== 6-phosphofructo-2-kinase (PFKFB3) in Gallus gallus [A0A1D5PKG3] ==

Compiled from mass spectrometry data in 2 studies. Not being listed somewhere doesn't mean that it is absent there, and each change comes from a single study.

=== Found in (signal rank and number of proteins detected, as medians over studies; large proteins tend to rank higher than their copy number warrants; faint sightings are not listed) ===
  chondrogenic micromass culture: rank 3300 of 5900 (1 study)

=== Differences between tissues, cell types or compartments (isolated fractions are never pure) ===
  Gallus gallus embryo cells; migrasomes (collagen) vs cell body: 3.2-fold lower (n=3)
  Gallus gallus embryo cells; migrasomes (trypsin) vs cell body: 3-fold lower (n=2)